## CHLRE_08g358546v5 – //unknown protein// in Chlamydomonas reinhardtii

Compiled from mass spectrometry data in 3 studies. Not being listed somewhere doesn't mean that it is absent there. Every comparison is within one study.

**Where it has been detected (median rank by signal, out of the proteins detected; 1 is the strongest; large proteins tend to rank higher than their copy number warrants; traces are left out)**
- cultured cells — no. 4700 of 11000 (1 study)

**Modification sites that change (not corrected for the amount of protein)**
- S120 phosphorylation (CHLRE_08g358546v5): Chlamydomonas reinhardtii cells | PetD ΔN vs wild type | 3× higher (n=4)
- S211 phosphorylation (CHLRE_08g358546v5): Chlamydomonas reinhardtii cells grown photoautotrophically in TP medium (strains CC-124, CC-125 and CC-4375 IFT46::YFP) | high light for 24 h vs normal light | 1.9× lower (n=12)
- S51 phosphorylation (CHLRE_08g358546v5): Chlamydomonas reinhardtii cells grown photoautotrophically in TP medium (strains CC-124, CC-125 and CC-4375 IFT46::YFP) | high light for 24 h vs normal light | 2.2× lower (n=12)